mreC (Cell shape-determining protein MreC), Escherichia coli

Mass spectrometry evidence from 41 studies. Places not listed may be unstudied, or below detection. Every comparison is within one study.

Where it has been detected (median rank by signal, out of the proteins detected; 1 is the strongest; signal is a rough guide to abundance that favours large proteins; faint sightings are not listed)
- cultured cells (Escherichia coli with Escherichia virus T7) [rank 810 of 2700 (1 study)]
- cultured cells (Escherichia coli with Escherichia phage hildybeyeler) [rank 1000 of 2400 (1 study)]
- biofilm [rank 1000 of 2400 (1 study)]
- cultured cells [rank 1000 of 2100 (33 studies, middle half 920 to 1200)]

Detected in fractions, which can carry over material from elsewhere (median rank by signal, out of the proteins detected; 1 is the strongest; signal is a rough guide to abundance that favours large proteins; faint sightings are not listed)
- cultured cells, membrane vesicles, gradient fraction 5 [rank 140 of 2000 (1 study)]
- cultured cells, membrane vesicles, gradient fraction 4 [rank 150 of 2000 (1 study)]
- cultured cells, membrane vesicles, gradient fraction 6 [rank 170 of 2000 (1 study)]
- cultured cells, membrane vesicles, gradient fraction 3 [rank 180 of 1600 (1 study)]
- cultured cells, membrane vesicles, gradient fraction 7 [rank 200 of 2000 (1 study)]
- cultured cells, membranes [rank 220 of 2000 (1 study)]
- cultured cells, membrane vesicles, gradient fraction 11 [rank 260 of 1900 (1 study)]
- cultured cells, membrane vesicles, gradient fraction 8 [rank 300 of 2000 (1 study)]
- cultured cells, membrane vesicles [rank 270 of 1500 (1 study)]
- cultured cells, insoluble fraction [rank 520 of 1900 (1 study)]
- cultured cells, protein aggregates [rank 690 of 2400 (1 study)]

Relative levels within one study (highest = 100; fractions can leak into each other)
- fractions of cultured cells: membrane vesicles, gradient fraction 4 100, membrane vesicles, gradient fraction 5 93, membrane vesicles, gradient fraction 6 79, membrane vesicles, gradient fraction 3 77, down to membrane vesicles 44
- fractions of cultured cells: Tris/Triton X-100-soluble fraction 100, Tris/SDS-soluble fraction 62

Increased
- periplasmic hGH production (DsbA signal peptide) vs empty vector — Escherichia coli W3110 Δrha cells carrying a rhamnose-inducible expression vector, grown in LB — quantified only in DsbA-hGH (n=3)
- periplasmic hGH production (Hbp signal peptide) vs empty vector — Escherichia coli W3110 Δrha cells carrying a rhamnose-inducible expression vector, grown in LB — quantified only in Hbp-hGH (n=3)
- periplasmic hGH production (PhoA signal peptide) vs empty vector — Escherichia coli W3110 Δrha cells carrying a rhamnose-inducible expression vector, grown in LB — quantified only in PhoA-hGH (n=3)
- 45 min outgrowth vs stationary phase (0 min) — Escherichia coli K-12 cells growing in LB — 31-fold (n=2)
- 90 min outgrowth vs stationary phase (0 min) — Escherichia coli K-12 cells growing in LB — 200-fold (n=2)
- nitroxoline-resistant mutant M10 vs wild type — Escherichia coli ATCC 25922 grown to early stationary phase in Mueller-Hinton broth — 2.1-fold (n=4)

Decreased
- Resc4 expression vs natural metC expression — soluble fraction of E. coli delta metC cells grown in minimal medium to stationary phase — quantified only in metC soluble (n=3)

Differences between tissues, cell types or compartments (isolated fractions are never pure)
- Tris/Triton X-100-soluble fraction vs Tris-soluble fraction — Escherichia coli K-12 MG1655 cells grown in LB to early stationary phase — quantified only in Triton-soluble (n=3)
- Tris/SDS-soluble fraction vs Tris-soluble fraction — Escherichia coli K-12 MG1655 cells grown in LB to early stationary phase — quantified only in SDS-soluble (n=3)